At1g73460 (Protein kinase superfamily protein) in Arabidopsis thaliana [AT1G73460]

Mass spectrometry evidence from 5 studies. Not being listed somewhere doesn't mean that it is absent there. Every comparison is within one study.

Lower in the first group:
  carbon starvation vs control with carbon, in atg5 knockout [Arabidopsis thaliana plants]: 5.9x (n=4)
  carbon starvation vs control with carbon, in atg8 nine-gene mutant [Arabidopsis thaliana plants]: quantified only in atg8 control (n=4)

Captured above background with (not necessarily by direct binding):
  BIN2-YFP-TurboID vs YFP-YFP-TurboID proximity labeling [transgenic Arabidopsis thaliana seedlings expressing TurboID fusions, grown 16 days on 14N or 15N medium]: 57x (n=2)
  PNET1-TurboID pull-down vs wild type [streptavidin pull-downs of biotinylated proteins from 4-day-old Arabidopsis thaliana seedlings]: quantified only in PNET1-TurboID (n=2)
  TurboID-YFP-LTI6b pull-down vs untagged Col-0 background [streptavidin pull-downs from biotin-treated Col-0 seedlings expressing TurboID-YFP-LTI6b vs streptavidin pull-downs from biotin-treated Col-0 seedlings without TurboID construct]: quantified only in LTI6b in Col-0 (n=3)
  TurboID-YFP-LTI6b pull-down vs untagged rhm1-1 background [streptavidin pull-downs from biotin-treated rhm1-1 mutant seedlings expressing TurboID-YFP-LTI6b vs streptavidin pull-downs from biotin-treated rhm1-1 mutant seedlings without TurboID construct]: 53x (n=3)

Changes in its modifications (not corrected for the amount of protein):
  S431 phosphorylation (AT1G73460): phosphate vs phosphate-starved [Arabidopsis thaliana suspension cell cultures]: 4.4x lower (n=4)
  S431 phosphorylation (AT1G73460): phosphate vs phosphite [Arabidopsis thaliana suspension cell cultures]: 13x lower (n=3)
  S766 phosphorylation (AT1G73460): phosphate vs phosphate-starved [Arabidopsis thaliana suspension cell cultures]: quantified only in starved (n=4)
  S767 phosphorylation (AT1G73460): phosphate vs phosphate-starved [Arabidopsis thaliana suspension cell cultures]: quantified only in starved (n=4)